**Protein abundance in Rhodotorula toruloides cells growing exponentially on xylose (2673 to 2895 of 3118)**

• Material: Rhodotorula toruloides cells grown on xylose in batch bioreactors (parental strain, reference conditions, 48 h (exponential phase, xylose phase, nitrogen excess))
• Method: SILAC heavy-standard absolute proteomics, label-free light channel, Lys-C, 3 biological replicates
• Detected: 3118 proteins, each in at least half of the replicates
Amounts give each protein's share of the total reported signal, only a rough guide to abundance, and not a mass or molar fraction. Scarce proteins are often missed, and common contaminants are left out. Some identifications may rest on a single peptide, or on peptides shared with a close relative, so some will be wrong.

| Gene name | Description | Amount (ppm) | Found in |
| --- | --- | --- | --- |
| RHTO_00189 | Oxoglutarate/iron-dependent oxygenase | 4.1 | 3/3 |
| RHTO_03374 | U3 small nucleolar RNA-associated protein 10 | 4.1 | 3/3 |
| RHTO_07371 | RNA exonuclease 1 | 4.1 | 3/3 |
| RHTO_03839 | Regulator of nonsense transcripts 2 | 4.1 | 3/3 |
| RHTO_05351 | F-box domain-containing protein | 4.1 | 3/3 |
| RHTO_05360 | Serine/threonine protein kinase | 4.1 | 3/3 |
| RHTO_07799 | Exopolyphosphatase | 4.1 | 3/3 |
| RHTO_05537 | Protein transporter | 4.1 | 3/3 |
| RHTO_00435 | SH3 domain protein | 4.1 | 3/3 |
| RHTO_01468 | Vesicle-associated membrane protein 7 | 4.1 | 3/3 |
| RHTO_03875 | Gly-Xaa carboxypeptidase | 4 | 3/3 |
| RHTO_03031 | Uncharacterized protein | 4 | 3/3 |
| RHTO_07915 | Amino acid transmembrane transporter | 4 | 3/3 |
| RHTO_07414 | Mitochondrial Rho 1 | 4 | 3/3 |
| RHTO_07921 | Chromatin assembly factor 1 subunit B | 4 | 3/3 |
| RHTO_01023 | DNA-directed RNA polymerase III subunit RPC8 | 4 | 3/3 |
| RHTO_07031 | Uncharacterized protein | 4 | 2/3 |
| RHTO_02780 | Phosphatidylinositol 4-kinase | 3.9 | 3/3 |
| RHTO_04801 | ATP-dependent rna helicase suv3 | 3.9 | 3/3 |
| KAE1 | tRNA N6-adenosine threonylcarbamoyltransferase | 3.9 | 2/3 |
| RHTO_04250 | Anucleate primary sterigmata protein b | 3.9 | 3/3 |
| RHTO_03909 | Zn(2)-C6 transcription factor | 3.9 | 3/3 |
| RHTO_04911 | Aminoacyl-tRNA ligase | 3.9 | 3/3 |
| RHTO_07163 | Uncharacterized protein | 3.9 | 2/3 |
| RHTO_00003 | Nucleolar protein Nop52 variant | 3.9 | 3/3 |
| RHTO_00154 | Uncharacterized protein | 3.9 | 3/3 |
| RHTO_03752 | Protein of squalene/phytoene synthase family | 3.9 | 2/3 |
| RHTO_05156 | Double-strand break repair protein | 3.8 | 3/3 |
| RHTO_06041 | Calcium activated cation channel | 3.8 | 2/3 |
| RHTO_06097 | Serine/threonine-protein phosphatase | 3.8 | 3/3 |
| RHTO_04724 | Regulator of chromosome condensation family protein | 3.8 | 2/3 |
| RHTO_04586 | Hexosaminidase, glycoside hydrolase family 20 protein | 3.8 | 3/3 |
| RHTO_04283 | NADH dehydrogenase [ubiquinone] 1 alpha subcomplex subunit 4 | 3.8 | 3/3 |
| RHTO_05833 | EXTL2-like UDP-GlcNAc:heparan alpha-N-acetylhexosaminyltransferase | 3.8 | 2/3 |
| RHTO_06864 | Glycosyltransferase family 90 protein | 3.8 | 3/3 |
| RHTO_03688 | DNA-directed RNA polymerase subunit beta | 3.7 | 3/3 |
| RHTO_07997 | Nucleobase transmembrane transporter | 3.7 | 3/3 |
| RHTO_04135 | Arylacetamide deacetylase-like 2 | 3.7 | 3/3 |
| RHTO_00297 | AP-3 complex subunit mu-1 | 3.7 | 2/3 |
| RHTO_04442 | Histone acetyltransferase | 3.7 | 3/3 |
| RHTO_01254 | Rho GTPase activation protein domain containing protein | 3.7 | 3/3 |
| RHTO_05236 | Transcription initiation factor TFIIF subunit alpha | 3.7 | 3/3 |
| RHTO_05743 | RNA methylase | 3.7 | 2/3 |
| RHTO_06241 | FAD linked oxidase | 3.6 | 3/3 |
| RHTO_04263 | Glycosyltransferase family 32 protein | 3.6 | 3/3 |
| RHTO_01163 | tRNA pseudouridine synthase B | 3.6 | 3/3 |
| RHTO_06866 | F-box protein pof6 | 3.6 | 3/3 |
| RHTO_02687 | Alpha-1,3/alpha-1,6-mannosyltransferase, glycosyltransferase family 4 protein | 3.6 | 3/3 |
| RHTO_03098 | Alcohol dehydrogenase | 3.6 | 3/3 |
| RHTO_06019 | ATP-dependent RNA helicase DBP10 | 3.6 | 3/3 |
| RHTO_02749 | Adenylate kinase | 3.6 | 2/3 |
| RHTO_00187 | Negative regulation of gluconeogenesis | 3.5 | 3/3 |
| RHTO_07870 | Amid-like NADH oxidoreductase | 3.5 | 3/3 |
| RHTO_05260 | Xanthine dehydrogenase/oxidase | 3.5 | 3/3 |
| RHTO_04523 | Non-specific serine/threonine protein kinase | 3.5 | 2/3 |
| RHTO_03799 | Acetyltransferase GNAT family | 3.5 | 3/3 |
| RHTO_07541 | Jumonji domain containing protein | 3.5 | 3/3 |
| RHTO_02796 | Viral A-type inclusion protein repeat containing protein | 3.5 | 3/3 |
| RHTO_06753 | Sphingosine kinase | 3.5 | 2/3 |
| RHTO_02754 | Translocation protein | 3.5 | 2/3 |
| RHTO_05002 | CCAAT-box-binding transcription factor | 3.4 | 3/3 |
| RHTO_04965 | Translation machinery-associated protein 16 | 3.4 | 3/3 |
| RHTO_03571 | Lipoyl synthase, mitochondrial | 3.4 | 3/3 |
| RHTO_08054 | DUF3752 domain-containing protein | 3.4 | 3/3 |
| MCM7 | DNA replication licensing factor MCM7 | 3.4 | 3/3 |
| RHTO_07019 | WD40 repeat containing protein | 3.4 | 2/3 |
| RHTO_01533 | Two-component system, chemotaxis family, sensor kinase Cph1 | 3.4 | 3/3 |
| RHTO_05446 | FAD dependent oxidoreductase | 3.4 | 2/3 |
| RHTO_03714 | von Willebrand factor, type A domain containing protein | 3.4 | 3/3 |
| RHTO_05575 | Ribosome biogenesis protein BMS1 | 3.4 | 3/3 |
| RHTO_07940 | Signal transducer | 3.3 | 3/3 |
| RHTO_07168 | Heat shock factor (HSF)-type transcription factor | 3.3 | 3/3 |
| RHTO_06259 | Cyclin H | 3.3 | 2/3 |
| RHTO_03195 | A-pheromone processing metallopeptidase ste23 | 3.3 | 3/3 |
| RHTO_08043 | Glycoside hydrolase family 26 protein | 3.3 | 3/3 |
| RHTO_02871 | Homoserine o-acetyltransferase | 3.3 | 2/3 |
| RHTO_00986 | Endoplasmic reticulum protein | 3.3 | 3/3 |
| RHTO_00983 | Glutaminase GtaA | 3.3 | 3/3 |
| RHTO_03972 | Uncharacterized protein | 3.3 | 3/3 |
| RHTO_00097 | Cell division control protein Cdc16 | 3.2 | 2/3 |
| RHTO_02513 | Nuclear protein export protein | 3.2 | 3/3 |
| RHTO_03209 | Exocyst complex, component Exoc1 | 3.2 | 3/3 |
| RHTO_02449 | RhoA GTPase effector DIA/Diaphanous | 3.2 | 3/3 |
| RHTO_03585 | Glycosyltransferase family 8 protein | 3.2 | 2/3 |
| RHTO_04417 | GTPase inhibitor | 3.2 | 3/3 |
| RHTO_07377 | Mpe1-like protein | 3.2 | 3/3 |
| RHTO_03073 | Nitrogen permease regulator 3 | 3.2 | 3/3 |
| RHTO_04711 | Vacuolar sorting protein, Vps52/Sac2 family protein | 3.2 | 3/3 |
| RHTO_08081 | Microfibrillar-associated protein 1 | 3.2 | 3/3 |
| RHTO_04189 | TRAUB family protein | 3.2 | 3/3 |
| RHTO_01119 | DNA helicase | 3.2 | 3/3 |
| RHTO_04338 | Endosomal peripheral membrane protein | 3.2 | 3/3 |
| RHTO_00810 | AMP deaminase | 3.2 | 3/3 |
| RHTO_02955 | Transcription initiation factor TFIID subunit 6 | 3.2 | 3/3 |
| RHTO_00372 | Fip1 domain-containing protein | 3.1 | 2/3 |
| RHTO_07898 | Nucleolar protein 12 family protein | 3.1 | 3/3 |
| RHTO_06009 | DUF3844 domain-containing protein | 3.1 | 3/3 |
| RHTO_02121 | VPS9 domain protein | 3.1 | 3/3 |
| RHTO_01498 | Cystathionine gamma-lyase | 3.1 | 3/3 |
| RHTO_01628 | C6 transcription factor | 3.1 | 3/3 |
| RHTO_00079 | Spliceosomal protein DIB1 | 3.1 | 2/3 |
| RHTO_00086 | Uncharacterized protein | 3.1 | 3/3 |
| RHTO_04167 | Rho GTPase-activating protein | 3.1 | 3/3 |
| RHTO_03730 | Molecular chaperone | 3.1 | 2/3 |
| RHTO_01432 | Serine palmitoyltransferase | 3.1 | 2/3 |
| RHTO_01059 | RNA Polymerase II CTD phosphatase Fcp1 | 3.1 | 2/3 |
| RHTO_04671 | Dipeptidase | 3 | 3/3 |
| RHTO_02827 | Integrin alpha N-terminal domain superfamily protein | 3 | 3/3 |
| RHTO_06567 | Uncharacterized protein | 3 | 3/3 |
| RHTO_07980 | Chitin synthase, glycosyltransferase family 2 protein | 3 | 3/3 |
| RHTO_00215 | Gram domain protein | 3 | 3/3 |
| RHTO_02915 | Proteophosphoglycan ppg4 | 3 | 3/3 |
| RHTO_01248 | Proteasome activator subunit 4 | 3 | 3/3 |
| RHTO_05159 | Threonine aldolase | 3 | 2/3 |
| RHTO_06575 | NmrA-like domain containing protein | 3 | 3/3 |
| RHTO_05115 | Zinc finger, MIZ-type protein | 3 | 2/3 |
| RHTO_04143 | Nuclear pore complex protein | 2.9 | 3/3 |
| RHTO_02226 | SRF-type transcription factor RlmA | 2.9 | 2/3 |
| RHTO_07148 | Uncharacterized protein | 2.9 | 3/3 |
| RHTO_01689 | DUF1769 family protein | 2.9 | 3/3 |
| RHTO_02684 | Serine/threonine protein kinase PRP4 | 2.9 | 3/3 |
| RHTO_03466 | Fungal protein | 2.9 | 3/3 |
| RHTO_00105 | AP-3 complex subunit delta | 2.9 | 2/3 |
| RHTO_04822 | Nucleic acid binding protein | 2.9 | 2/3 |
| GET1 | Protein GET1 | 2.9 | 3/3 |
| RHTO_04309 | Aminotransferase, class V/Cysteine desulfurase | 2.9 | 3/3 |
| RHTO_07204 | AFG1 family mitochondrial ATPase | 2.9 | 3/3 |
| RHTO_08132 | Serine/threonine-protein kinase/endoribonuclease IRE1 | 2.9 | 3/3 |
| RHTO_08095 | DNA dependent ATPase | 2.9 | 2/3 |
| RHTO_05629 | DnaJ family protein | 2.9 | 2/3 |
| RHTO_07258 | Uncharacterized protein | 2.8 | 3/3 |
| RHTO_03083 | CorA family metal ion transporter | 2.8 | 3/3 |
| RHTO_05268 | SigF-like NTF2-like domain-containing protein | 2.8 | 3/3 |
| RHTO_07009 | Armadillo-type fold domain containing protein | 2.8 | 3/3 |
| RHTO_01932 | DNA-directed RNA polymerase subunit | 2.8 | 2/3 |
| RHTO_03153 | Tryptophanyl-trna synthetase | 2.8 | 3/3 |
| RHTO_05795 | TIGR02453 family protein | 2.8 | 3/3 |
| RHTO_04507 | Structural maintenance of chromosomes protein | 2.8 | 3/3 |
| RHTO_07229 | SGT1 family protein | 2.8 | 2/3 |
| RHTO_00603 | WW domain-binding protein 4 | 2.8 | 3/3 |
| RHTO_03037 | Kexin | 2.8 | 3/3 |
| BNA5 | Kynureninase | 2.8 | 2/3 |
| RHTO_04104 | Diamine N-acetyltransferase | 2.7 | 3/3 |
| RHTO_00699 | Ysc84 actin-binding domain protein | 2.7 | 2/3 |
| RHTO_02922 | Uncharacterized protein | 2.7 | 2/3 |
| RHTO_08166 | Uncharacterized protein | 2.7 | 3/3 |
| RHTO_05897 | Transcription initiation factor TFIID subunit 1 | 2.7 | 3/3 |
| RHTO_02306 | Dol-P-Man:protein alpha-mannosyltransferase, glycosyltransferase family 39 protein | 2.7 | 3/3 |
| RHTO_06695 | Actin-like protein ARP6 | 2.7 | 2/3 |
| RHTO_02438 | Proteophosphoglycan ppg4 | 2.7 | 2/3 |
| RHTO_00803 | NAD-dependent protein deacetylase | 2.7 | 2/3 |
| RHTO_02798 | Acetyltransferase GNAT family | 2.7 | 2/3 |
| RHTO_01450 | 3 tRNA processing endoribonuclease | 2.7 | 3/3 |
| RHTO_03330 | Peroxisomal biogenesis factor 6 | 2.7 | 3/3 |
| RHTO_00045 | Lysine methyltransferase | 2.7 | 2/3 |
| RHTO_05223 | DDHD domain containing protein | 2.7 | 3/3 |
| RHTO_02973 | Centromere protein C | 2.7 | 2/3 |
| RHTO_00217 | Pyridoxamine 5-phosphate oxidase-like protein | 2.6 | 3/3 |
| RHTO_07279 | Sentrin-specific protease 1 | 2.6 | 3/3 |
| RHTO_00607 | WLM domain containing protein | 2.6 | 2/3 |
| RHTO_02101 | RED-like domain containing protein | 2.6 | 3/3 |
| RHTO_02511 | Phosphatidylethanolamine-binding protein | 2.6 | 3/3 |
| RHTO_00902 | Proteophosphoglycan ppg4 | 2.6 | 3/3 |
| RHTO_07044 | RNA polymerase II elongator complex protein 2 | 2.6 | 2/3 |
| RHTO_04493 | Polypeptide N-acetylglucosaminyltransferase, glycosyltransferase family 41 protein | 2.5 | 3/3 |
| RHTO_07131 | Chromosome segregation protein | 2.5 | 2/3 |
| RHTO_01250 | DNA repair protein rad8 | 2.5 | 3/3 |
| RHTO_00783 | Kelch repeat containing protein | 2.5 | 3/3 |
| RHTO_01627 | Two-component system, OmpR family, sensor histidine kinase VicK | 2.5 | 3/3 |
| RHTO_00405 | DNA excision repair protein ERCC-5 | 2.5 | 3/3 |
| RHTO_02653 | Histone H5 family protein | 2.5 | 3/3 |
| RHTO_02727 | Alginate lyase, polysaccharide lyase family 14 protein | 2.4 | 2/3 |
| RHTO_06443 | Zinc finger, HIT-type protein | 2.4 | 2/3 |
| RHTO_06924 | Histidinol-phosphatase | 2.4 | 3/3 |
| RHTO_03179 | Proteophosphoglycan ppg4 | 2.4 | 2/3 |
| RHTO_07628 | Delta24(24(1))-sterol reductase | 2.4 | 2/3 |
| RHTO_01063 | RNA-binding protein Rnp24 | 2.4 | 3/3 |
| RHTO_05998 | Voltage gated chloride channel domain-containing protein | 2.4 | 2/3 |
| RHTO_07895 | Uridine/cytidine kinase | 2.4 | 3/3 |
| RHTO_02873 | Uncharacterized protein | 2.4 | 2/3 |
| RHTO_03527 | Uncharacterized protein | 2.4 | 2/3 |
| RHTO_07794 | Glutathione synthetase | 2.4 | 2/3 |
| RHTO_00924 | NEFA-interacting nuclear protein NIP30 | 2.4 | 3/3 |
| RHTO_05699 | Iron complex transport system ATP-binding protein | 2.4 | 3/3 |
| RHTO_06881 | FAD dependent oxidoreductase | 2.4 | 2/3 |
| RHTO_07673 | Beta-ala-his dipeptidase | 2.4 | 2/3 |
| RHTO_03103 | Proteophosphoglycan ppg4 | 2.3 | 3/3 |
| RHTO_00999 | Proteophosphoglycan ppg4 | 2.3 | 2/3 |
| RHTO_07484 | Conserved oligomeric Golgi complex subunit 6 | 2.3 | 3/3 |
| RHTO_01022 | RNA binding protein | 2.3 | 3/3 |
| RHTO_02484 | Proteasome subunit alpha type 1 | 2.3 | 3/3 |
| RHTO_07770 | Protein phosphatase methylesterase 1 | 2.3 | 2/3 |
| RHTO_00218 | Calcium/calmodulin-dependent protein kinase kinase | 2.3 | 2/3 |
| RHTO_02194 | DASH complex, subunit Spc34 | 2.3 | 3/3 |
| RHTO_07970 | Mtf2-like C-terminal domain-containing protein | 2.3 | 3/3 |
| RHTO_04271 | TPR-repeat containing protein | 2.3 | 2/3 |
| RHTO_06050 | Small nuclear RNA activating complex, polypeptide 3, 50kDa | 2.3 | 3/3 |
| RHTO_04830 | Selenoprotein, Rdx type family protein | 2.3 | 2/3 |
| RHTO_07657 | Proteophosphoglycan 5 | 2.3 | 3/3 |
| RHTO_01604 | Monooxygenase | 2.2 | 3/3 |
| RHTO_03864 | Amidase family protein | 2.2 | 3/3 |
| RHTO_04374 | Serine/threonine-protein phosphatase 2A activator | 2.2 | 2/3 |
| RHTO_05114 | Secretory lipase | 2.2 | 2/3 |
| RHTO_01900 | Zinc finger, C2H2-type protein | 2.2 | 2/3 |
| RHTO_07977 | Cysteine-rich PDZ-binding protein | 2.2 | 3/3 |
| RHTO_02007 | Protein of RNA polymerase III Rpc4 family | 2.2 | 3/3 |
| RHTO_06982 | PX domain containing protein | 2.2 | 3/3 |
| RHTO_05864 | Uncharacterized protein | 2.2 | 3/3 |
| RHTO_06104 | Glycosyltransferase family 31 protein | 2.2 | 3/3 |
| RHTO_04245 | Rho GTPase-activating protein | 2.2 | 3/3 |
| RHTO_05758 | GATA transcription factor | 2.2 | 3/3 |
| RHTO_01913 | Jumonji family transcription factor | 2.2 | 3/3 |
| RHTO_00315 | Uncharacterized protein | 2.2 | 3/3 |
| RHTO_03333 | Histone-lysine N-methyltransferase | 2.1 | 2/3 |
| RHTO_05108 | Ribonuclease H-like domain containing protein | 2.1 | 2/3 |
| RHTO_00198 | ATP-dependent DNA helicase 2 subunit 2 | 2.1 | 3/3 |
| RHTO_05961 | Uncharacterized protein | 2.1 | 2/3 |
| RHTO_01509 | Transcription initiation factor TFIIF subunit beta | 2.1 | 3/3 |
| RHTO_06719 | TPR repeat containing protein | 2.1 | 3/3 |
| RHTO_06992 | Elongation factor 1 alpha-like protein | 2.1 | 2/3 |
| RHTO_02191 | AGC/Akt protein kinase | 2.1 | 2/3 |
| RHTO_03028 | AP-2 complex subunit mu-1 | 2.1 | 3/3 |
| RHTO_07343 | Mitochondrial GTPase | 2.1 | 3/3 |